**Proteome of Phaeodactylum tricornutum co-cultured with Rhodophyticola strain 6CLA (1 to 232 of 4645)**

The diatom Phaeodactylum tricornutum was grown long-term with a single bacterium, Rhodophyticola strain 6CLA, a free-living member of the Rhodobacteraceae that takes up dissolved organic nitrogen released by the alga. Cultures in defined artificial seawater were harvested in exponential growth by centrifugation, and the combined algal and bacterial pellet was analysed by shotgun proteomics.

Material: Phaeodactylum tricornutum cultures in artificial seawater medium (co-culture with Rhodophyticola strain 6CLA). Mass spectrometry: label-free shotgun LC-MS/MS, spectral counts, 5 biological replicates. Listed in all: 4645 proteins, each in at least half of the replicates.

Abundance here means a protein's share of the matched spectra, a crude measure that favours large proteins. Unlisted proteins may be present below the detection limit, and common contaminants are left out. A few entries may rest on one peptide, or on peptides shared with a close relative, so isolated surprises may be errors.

- Predicted protein {ECO:0000313 (Phatr3_J49287.p1) | 0.77%
- Predicted protein {ECO:0000313 (CA) | 0.75%
- Acetyl-coa carboxylase {ECO:0000313 (ACC1) | 0.74%
- Predicted protein {ECO:0000313 (Phatr3_J49151.p1) | 0.68%
- Elongation factor Tu, chloroplastic (tufA) | 0.53%
- GLNA, glutamine synthase {ECO:0000313 (GLNA) | 0.49%
- ATP synthase subunit beta {ECO:0000256 (ATPB) | 0.47%
- ATP synthase subunit beta, chloroplastic (atpB) | 0.47%
- Ribulose bisphosphate carboxylase large chain (rbcL) | 0.43%
- Fucoxanthin-chlorophyll a-c binding protein C, chloroplastic (LHCF4) | 0.42%
- Phatr3_J55209.p1 | 0.4%
- Glyceraldehyde-3-phosphate dehydrogenase {ECO:0000256 (GAPC1) | 0.39%
- ATP synthase subunit alpha {ECO:0000256 (ATP1) | 0.36%
- Transketolase {ECO:0000313 (TKL) | 0.35%
- Predicted protein {ECO:0000313 (Phatr3_EG02323.p1) | 0.35%
- Protein heat shock protein Hsp70 {ECO:0000313 (HSP70A) | 0.34%
- Phatr3_EG01907.p1 | 0.33%
- ER luminal binding protein {ECO:0000313 (BIP) | 0.33%
- Iron starvation induced protein {ECO:0000313 (ISIP2A) | 0.32%
- Phosphoglycerate kinase {ECO:0000256 (PGK1) | 0.32%
- CPS III, carbamoyl-phosphate synthase mitochindrial {ECO:0000313 (Phatr3_J24195.p1) | 0.31%
- Predicted protein {ECO:0000313 (Phatr3_J55230.p1) | 0.31%
- Clathrin heavy chain {ECO:0000256 (CHC) | 0.3%
- Predicted protein {ECO:0000313 (Phatr3_J45466.p1) | 0.27%
- Protein fucoxanthin chlorophyll a/c protein {ECO:0000313 (LHCX1) | 0.26%
- Predicted protein {ECO:0000313 (HSP70_1) | 0.26%
- ATP synthase subunit alpha, chloroplastic (atpA) | 0.25%
- Predicted protein {ECO:0000313 (Phatr3_J47395.p1) | 0.25%
- Chaperone protein dnaK (dnaK) | 0.25%
- Elongation factor 1-alpha {ECO:0000256 (EF-1) | 0.24%
- Mitochondria-targeted chaperonin {ECO:0000313 (CPN60_1) | 0.24%
- Heat shock protein Hsp90 {ECO:0000313 (HSP90) | 0.23%
- Predicted protein {ECO:0000313 (HCDC48) | 0.23%
- Predicted protein {ECO:0000313 (PPDK) | 0.22%
- ribulose-1,5-bisphosphate carboxylase/oxygenase small subunit (chloroplast) (YP_874417.1) | 0.22%
- Ferredoxin-dependent glutamate synthase, fusion of large and small subunits {ECO:0000313 (GLTX) | 0.21%
- Glycine decarboxylase p-protein {ECO:0000313 (GDCP) | 0.21%
- Heat shock protein Hsp70 {ECO:0000313 (HSP70F) | 0.21%
- ATP-dependent clp protease ATP-binding subunit (chloroplast) (YP_874483.1) | 0.21%
- Predicted protein {ECO:0000313 (Phatr3_J50215.p1) | 0.21%
- Oxygen-evolving enhancer protein 1 {ECO:0000313 (PSBO) | 0.2%
- Predicted protein {ECO:0000313 (Phatr3_J35766.p1) | 0.2%
- Predicted protein {ECO:0000313 (Phatr3_J36347.p1) | 0.2%
- Predicted protein {ECO:0000313 (Phatr3_J54686.p1) | 0.2%
- Glyceraldehyde-3-phosphate dehydrogenase {ECO:0000256 (GAPC2A) | 0.2%
- Predicted protein {ECO:0000313 (Phatr3_J17504.p1) | 0.2%
- Predicted protein {ECO:0000313 (Phatr3_J44488.p1) | 0.19%
- Predicted protein {ECO:0000313 (Phatr3_J16786.p1) | 0.19%
- Predicted protein {ECO:0000313 (Phatr3_J232.p1) | 0.19%
- Predicted protein {ECO:0000313 (Phatr3_J27923.p1) | 0.19%
- Phatr3_J23497.p1 | 0.18%
- photosystem II chlorophyll A core antenna apoprotein (chloroplast) (YP_874387.1) | 0.18%
- Predicted protein {ECO:0000313 (Phatr3_J31683.p1) | 0.17%
- Predicted protein {ECO:0000313 (Phatr3_J24978.p1) | 0.17%
- Predicted protein {ECO:0000313 (PTSLC4-4) | 0.17%
- Long chain acyl-coa synthetase {ECO:0000313 (ACS4) | 0.17%
- Triosephosphate isomerase/glyceraldehyde-3-phosphate dehydrogenase {ECO:0000313 (TPI/GAPC3) | 0.17%
- Predicted protein {ECO:0000313 (Phatr3_J46710.p1) | 0.17%
- Predicted protein {ECO:0000313 (PTPEPC2) | 0.16%
- Elongation factor G, mitochondrial {ECO:0000256 (Phatr3_J11189.p1) | 0.16%
- cell division protein FtsH-like protein (chloroplast) (YP_874427.1) | 0.16%
- Predicted protein {ECO:0000313 (Phatr3_EG02399.p1) | 0.16%
- UDP-Glucose-Pyrophosphorylase/Phosphoglucomutase {ECO:0000313 (UGP/PGM) | 0.16%
- Superoxide dismutase {ECO:0000256 (SOD1) | 0.16%
- Adenosylhomocysteinase {ECO:0000256 (Phatr3_J18319.p1) | 0.15%
- Predicted protein {ECO:0000313 (Phatr3_J8670.p1) | 0.15%
- L-ascorbate peroxidase {ECO:0000313 (Phatr3_EG02288.p1) | 0.15%
- Predicted protein {ECO:0000313 (Phatr3_J21122.p1) | 0.15%
- Predicted protein {ECO:0000313 (Phatr3_J42494.p1) | 0.15%
- Protein fucoxanthin chlorophyll a/c protein {ECO:0000313 (LHCF10) | 0.15%
- Predicted protein {ECO:0000313 (CPS-II) | 0.15%
- Predicted protein {ECO:0000313 (Phatr3_J20787.p1) | 0.14%
- Elongation factor Tu {ECO:0000256 (TUFA) | 0.14%
- Predicted protein {ECO:0000313 (Phatr3_J49286.p1) | 0.14%
- Predicted protein {ECO:0000313 (Phatr3_J8950.p1) | 0.14%
- Predicted protein {ECO:0000313 (Phatr3_J24739.p1) | 0.14%
- 14-3-3-like protein {ECO:0000313 (Phatr3_J5651.p1) | 0.14%
- Nuclear-encoded-like protein of chloroplast gro {ECO:0000313 (CPN60_2) | 0.14%
- Predicted protein {ECO:0000313 (Phatr3_J22873.p1) | 0.14%
- Calreticulin {ECO:0000313 (Phatr3_J41172.p1) | 0.13%
- S-adenosylmethionine synthase {ECO:0000256 (Phatr3_draftJ913.p1) | 0.13%
- Predicted protein {ECO:0000313 (Phatr3_J25856.p1) | 0.13%
- Predicted protein {ECO:0000313 (Phatr3_J1884.p1) | 0.13%
- Predicted protein {ECO:0000313 (Phatr3_J14472.p1) | 0.13%
- Chaperonin GroEL, chloroplastic (groEL) | 0.13%
- Predicted protein {ECO:0000313 (Phatr3_J45239.p1) | 0.13%
- Putative phosphoenolpyruvate carboxylase {ECO:0000313 (PTPEPC1) | 0.13%
- Predicted protein {ECO:0000313 (Phatr3_J54534.p1) | 0.13%
- Rubisco expression protein (chloroplast) (YP_874365.1) | 0.13%
- Transketolase {ECO:0000313 (Phatr3_J29260.p1) | 0.13%
- Coatomer subunit alpha {ECO:0000256 (Phatr3_J21929.p1) | 0.13%
- Cytochrome f (petA) | 0.13%
- ATP synthase gamma chain, chloroplastic (ATPC) | 0.13%
- Fructose-1,6-bisphosphate aldolase {ECO:0000313 (FBAC2) | 0.13%
- Predicted protein {ECO:0000313 (Phatr3_J29309.p1) | 0.12%
- Predicted protein {ECO:0000313 (Phatr3_J26290.p1) | 0.12%
- Predicted protein {ECO:0000313 (Phatr3_J26635.p1) | 0.12%
- Predicted protein {ECO:0000313 (Phatr3_J9538.p1) | 0.12%
- Fucoxanthin-chlorophyll a-c binding protein F, chloroplastic (LHCF11) | 0.12%
- Predicted protein {ECO:0000313 (Phatr3_J42612.p1) | 0.12%
- Phatr3_EG00144.p1 | 0.12%
- Ferredoxin--NADP reductase {ECO:0000256 (Phatr3_J23717.p1) | 0.12%
- Cysteine synthase {ECO:0000256 (CYSK) | 0.12%
- Phatr3_J14898.p1 | 0.12%
- Precursor of carboxylase pyruvate carboxylase {ECO:0000313 (PYC2) | 0.12%
- Protein fucoxanthin chlorophyll a/c protein {ECO:0000313 (LHCF9) | 0.12%
- Phatr3_J23399.p1 | 0.12%
- Predicted protein {ECO:0000313 (Phatr3_J16243.p1) | 0.12%
- Phosphoglycerate kinase {ECO:0000256 (Phatr3_J14792.p1) | 0.12%
- Predicted protein {ECO:0000313 (Phatr3_J24772.p1) | 0.12%
- Predicted protein {ECO:0000313 (Phatr3_J19661.p1) | 0.12%
- Predicted protein {ECO:0000313 (Phatr3_J50236.p1) | 0.12%
- Serine hydroxymethyltransferase {ECO:0000256 (SHMT) | 0.11%
- Lipoprotein, type 6 {ECO:0000313 (Phatr3_J54971.p1) | 0.11%
- Histone H2B {ECO:0000256 (H2B-1B) | 0.11%
- 1-hydroxy-2-methyl-2-(E)-butenyl-4-diphosphate synthase {ECO:0000313 (HDS) | 0.11%
- Oxygen-evolving enhancer protein 3 {ECO:0000313 (OEE3) | 0.11%
- Protoporphyrin IX magnesium chelatase, subunit H {ECO:0000313 (CHLH) | 0.11%
- Phatr3_J55086.p1 | 0.11%
- Predicted protein {ECO:0000313 (Phatr3_J50440.p1) | 0.11%
- Protein fucoxanthin chlorophyll a/c protein {ECO:0000313 (LHCF6) | 0.11%
- Phatr3_J23959.p1 | 0.11%
- Myo-inositol 2-dehydrogenase putative {ECO:0000313 (Phatr3_J3639.p1) | 0.11%
- Predicted protein {ECO:0000313 (Phatr3_J47412.p1) | 0.11%
- Predicted protein {ECO:0000313 (Phatr3_J19030.p1) | 0.11%
- magnesium-chelatase subunit I (chloroplast) (YP_874390.1) | 0.11%
- Fructose-bisphosphate aldolase {ECO:0000313 (FBAC1) | 0.11%
- Cytosolic class II aldolase {ECO:0000313 (FBA3) | 0.11%
- Predicted protein {ECO:0000313 (Phatr3_J32401.p1) | 0.11%
- Photosystem I P700 chlorophyll a apoprotein A1 (psaA) | 0.11%
- Predicted protein {ECO:0000313 (Phatr3_J30514.p1) | 0.1%
- Predicted protein {ECO:0000313 (Phatr3_J45017.p1) | 0.1%
- Predicted protein {ECO:0000313 (Phatr3_J18793.p1) | 0.1%
- Predicted protein {ECO:0000313 (Phatr3_J22909.p1) | 0.1%
- Predicted protein {ECO:0000313 (Phatr3_J12902.p1) | 0.1%
- Phatr3_draftJ1192.p1 | 0.1%
- Predicted protein {ECO:0000313 (Phatr3_J13361.p1) | 0.1%
- Predicted protein {ECO:0000313 (Phatr3_J30967.p1) | 0.1%
- Alanine--tRNA ligase {ECO:0000256 (Phatr3_J47999.p1) | 0.1%
- Phosphoribulokinase {ECO:0000256 (PRK) | 0.1%
- Phosphoglycerate kinase {ECO:0000256 (PGK) | 0.1%
- Predicted protein {ECO:0000313 (Phatr3_J42566.p1) | 0.1%
- Phatr3_J50971.p1 | 0.1%
- Photosystem I reaction center subunit IV (psaE) | 0.1%
- Dihydrolipoyl dehydrogenase {ECO:0000256 (DLDH) | 0.099%
- Predicted protein {ECO:0000313 (Phatr3_J46336.p1) | 0.099%
- Predicted protein {ECO:0000313 (Phatr3_J18893.p1) | 0.098%
- Translocator of the inner chloroplast envelope membrane 110k {ECO:0000313 (TIC110) | 0.097%
- Protein heat shock protein {ECO:0000313 (HSP70G) | 0.097%
- Predicted protein {ECO:0000313 (Phatr3_J48680.p1) | 0.097%
- Elongation factor Ts, chloroplastic (tsf) | 0.097%
- Homeobox protein {ECO:0000313 (Phatr3_J20547.p1) | 0.096%
- Predicted protein {ECO:0000313 (MDH) | 0.096%
- Predicted protein {ECO:0000313 (PTCA2) | 0.095%
- Predicted protein {ECO:0000313 (Phatr3_J3296.p1) | 0.095%
- Actin/actin like protein {ECO:0000313 (ACT2) | 0.095%
- 3-isopropylmalate dehydrogenase {ECO:0000256 (IPMDH) | 0.095%
- Predicted protein {ECO:0000313 (Phatr3_J42543.p1) | 0.095%
- Predicted protein {ECO:0000313 (CMK) | 0.095%
- Long chain acyl-coa synthetase {ECO:0000313 (ACS1) | 0.094%
- Citrate synthase {ECO:0000256 (Phatr3_J30145.p1) | 0.094%
- Glycolate oxidase {ECO:0000313 (Phatr3_J50804.p1) | 0.093%
- Predicted protein {ECO:0000313 (Phatr3_J44902.p1) | 0.093%
- Ga0206392_2882 translation elongation factor 1A (EF-1A/EF-Tu) [uncultured Rhodobacteriaceae sp. PT6CLA] (2746670630) | 0.093%
- Predicted protein {ECO:0000313 (Phatr3_J42442.p1) | 0.093%
- Synthase of glutamate synthase {ECO:0000313 (GLTD) | 0.093%
- Predicted protein {ECO:0000313 (Phatr3_J27821.p1) | 0.093%
- Precursor of desulfurase cysteine desulfurase IscS {ECO:0000313 (ISCS) | 0.093%
- Plastidic enolase {ECO:0000313 (Phatr3_J41515.p1) | 0.092%
- Predicted protein {ECO:0000313 (Phatr3_J9323.p1) | 0.092%
- Predicted protein {ECO:0000313 (Phatr3_J16798.p1) | 0.092%
- Predicted protein {ECO:0000313 (Phatr3_draftJ977.p1) | 0.091%
- Predicted protein {ECO:0000313 (Phatr3_J10847.p1) | 0.091%
- Predicted protein {ECO:0000313 (Phatr3_EG02405.p1) | 0.091%
- Phatr3_EG01492.p1 | 0.091%
- photosystem II chlorophyll A core antenna apoprotein CP43 (chloroplast) (YP_874376.2) | 0.091%
- Predicted protein {ECO:0000313 (UREC) | 0.09%
- Predicted protein {ECO:0000313 (Phatr3_J19761.p1) | 0.09%
- Predicted protein {ECO:0000313 (Phatr3_J43233.p1) | 0.09%
- Phosphoserine transaminase {ECO:0000313 (PSAT) | 0.09%
- Predicted protein {ECO:0000313 (Phatr3_J46721.p1) | 0.09%
- Predicted protein {ECO:0000313 (Phatr3_EG02222.p1) | 0.09%
- Glucose-6-phosphate isomerase {ECO:0000256 (GPI_1) | 0.09%
- O-acetylhomoserine {ECO:0000313 (Phatr3_J50964.p1) | 0.089%
- Annexin {ECO:0000313 (Phatr3_J44109.p1) | 0.089%
- 60S ribosomal protein L6 {ECO:0000256 (Phatr3_J34146.p1) | 0.089%
- Predicted protein {ECO:0000313 (Phatr3_J43939.p1) | 0.089%
- Enoyl-acp reductase {ECO:0000313 (FABI) | 0.089%
- 2-oxoglutarate dehydrogenase E1 component {ECO:0000313 (OGD1) | 0.089%
- Fucoxanthin chlorophyll a/c protein, lhcf type {ECO:0000313 (LHCF14) | 0.088%
- Predicted protein {ECO:0000313 (Phatr3_J11014.p1) | 0.088%
- Phatr3_J10319.p1 | 0.088%
- Predicted protein {ECO:0000313 (Phatr3_J47403.p1) | 0.088%
- 6-phosphogluconate dehydrogenase, decarboxylating {ECO:0000256 (6PGDH) | 0.088%
- Predicted protein {ECO:0000313 (Phatr3_J46709.p1) | 0.088%
- Acetylornithine aminotransferase {ECO:0000313 (Phatr3_J50577.p1) | 0.087%
- Glyceraldehyde-3-phosphate dehydrogenase {ECO:0000256 (GAPC4) | 0.087%
- Predicted protein {ECO:0000313 (Phatr3_J46548.p1) | 0.086%
- Predicted protein {ECO:0000313 (Phatr3_J32803.p1) | 0.086%
- Phatr3_EG00491.p1 | 0.086%
- Predicted protein {ECO:0000313 (Phatr3_J23281.p1) | 0.086%
- Predicted protein {ECO:0000313 (Phatr3_J43841.p1) | 0.085%
- Predicted protein {ECO:0000313 (Phatr3_J19805.p1) | 0.085%
- Short-chain alcohol dehydrogenase with NAD or NADP as acceptor {ECO:0000313 (Phatr3_J33463.p1) | 0.085%
- Aminomethyltransferase {ECO:0000256 (GDCT) | 0.084%
- Predicted protein {ECO:0000313 (Phatr3_J21548.p1) | 0.084%
- Predicted protein {ECO:0000313 (Phatr3_J23429.p1) | 0.084%
- Photosystem I P700 chlorophyll a apoprotein A2 (psaB) | 0.084%
- Predicted protein {ECO:0000313 (Phatr3_J43609.p1) | 0.084%
- Predicted protein {ECO:0000313 (Phatr3_J44725.p1) | 0.083%
- Predicted protein {ECO:0000313 (COPBETA2) | 0.083%
- Succinate dehydrogenase flavoprotein {ECO:0000313 (SDH1) | 0.082%
- 40S ribosomal protein S4 {ECO:0000256 (Phatr3_J17324.p1) | 0.082%
- Predicted protein {ECO:0000313 (Phatr3_J45408.p1) | 0.082%
- Predicted protein {ECO:0000313 (Phatr3_J23079.p1) | 0.082%
- Protein fucoxanthin chlorophyll a/c protein {ECO:0000313 (LHCR4) | 0.081%
- Fucoxanthin chlorophyll a/c protein, deviant {ECO:0000313 (Phatr3_EG00416.p1) | 0.081%
- Translation initiation factor IF-2 {ECO:0000256 (Phatr3_J10835.p1) | 0.081%
- Large ribosomal subunit protein bL12c (rpl12) | 0.081%
- Predicted protein {ECO:0000313 (PGAM_6) | 0.081%
- Predicted protein {ECO:0000313 (SCDC48) | 0.08%
- Predicted protein {ECO:0000313 (Phatr3_J9462.p1) | 0.08%
- Delta-aminolevulinic acid dehydratase {ECO:0000256 (Phatr3_J41746.p1) | 0.08%
- Predicted protein {ECO:0000313 (Phatr3_J4937.p1) | 0.08%
- Det3-like protein {ECO:0000313 (Phatr3_J10862.p1) | 0.08%
- Predicted protein {ECO:0000313 (Phatr3_J28359.p1) | 0.08%
- Isocitrate dehydrogenase {ECO:0000313 (Phatr3_J14762.p1) | 0.079%
- Predicted protein {ECO:0000313 (Phatr3_J38015.p1) | 0.079%
- Predicted protein {ECO:0000313 (Phatr3_J19314.p1) | 0.079%
- Precursor of dehydrogenase pyruvate dehydrogenase E1, alpha and beta subunits {ECO:0000313 (PDH1) | 0.079%
- Serine hydroxymethyltransferase {ECO:0000256 (SHMT2) | 0.079%
- 2-isopropylmalate synthase {ECO:0000313 (Phatr3_J44618.p1) | 0.079%

Diatom proteins of photosynthesis, carbon fixation and nitrogen assimilation dominate the top of the list. Bacterial proteins are detected, such as a cbb3-type cytochrome c oxidase subunit, but only at low levels relative to algal proteins.